== RLP54 – Receptor-like protein 54, Arabidopsis thaliana ==

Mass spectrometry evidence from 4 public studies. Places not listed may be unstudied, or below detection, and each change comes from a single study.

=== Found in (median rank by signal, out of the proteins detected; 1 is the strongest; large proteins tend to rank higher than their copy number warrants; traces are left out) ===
leaf epidermis (Arabidopsis thaliana with Fusarium graminearum) — rank 2000 of 3600 (1 study)
whole plant — rank 3600 of 8400 (2 studies, 3300 to 4000)

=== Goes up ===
12-day-old Arabidopsis thaliana seedlings; snap33-1 mutant vs wild type: 1.6× (n=3)

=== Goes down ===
Arabidopsis thaliana plants; nitrogen starvation vs control with nitrogen, in atg7 knockout: 6.6× (n=4)
Arabidopsis thaliana plants; nitrogen starvation vs control with nitrogen, in atg8 nine-gene mutant: 6.7× (n=4)